# Small molecules annotated in human cystic fibrosis lung tissue by untargeted LC-MS/MS

Lung tissue from people with cystic fibrosis was analysed by untargeted liquid chromatography tandem mass spectrometry, and compounds were named by matching fragment spectra to reference libraries. Cystic fibrosis is caused by mutations in the CFTR chloride channel, which leads to thick airway mucus and chronic bacterial infection, most often with Pseudomonas aeruginosa. Patients with advanced disease receive many medications, including antibiotics, and these can build up in the tissue.

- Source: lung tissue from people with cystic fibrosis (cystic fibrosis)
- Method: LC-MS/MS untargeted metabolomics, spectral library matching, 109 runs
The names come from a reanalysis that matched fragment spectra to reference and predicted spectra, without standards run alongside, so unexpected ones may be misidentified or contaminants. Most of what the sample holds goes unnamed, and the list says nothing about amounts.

- N-Acetyltryptophan  identified in 86 of 109 runs
- Rocuronium  identified in 68 of 109 runs
- Tryptophan  identified in 62 of 109 runs
- Ondansetron  identified in 50 of 109 runs
- Piperacillin  identified in 38 of 109 runs
- Acetyl-sulfamethoxazole  identified in 37 of 109 runs
- Fluoxetine  identified in 29 of 109 runs
- Midazolam  identified in 25 of 109 runs
- Phenylalanine  identified in 24 of 109 runs
- Metoclopramide  identified in 22 of 109 runs
- Haloperidol  identified in 19 of 109 runs
- Reduced haloperidol  identified in 8 of 109 runs
- HHQ  identified in 6 of 109 runs

Most of the annotated compounds are medicines rather than products of lung metabolism: the neuromuscular blocker rocuronium, the sedative midazolam, the anti-nausea drugs ondansetron and metoclopramide, the antibiotic piperacillin, a sulfamethoxazole metabolite, fluoxetine, and haloperidol together with its reduced metabolite. HHQ (2-heptyl-4-quinolone) is a quorum-sensing signal made by Pseudomonas aeruginosa, so it points to bacterial infection in the tissue rather than to human metabolism. Library matching recovers only a small subset of what is present, so common metabolites other than a few amino acids are missing from this list. The 109 runs come from only 3 individuals, so the run counts reflect repeated sampling of a few patients.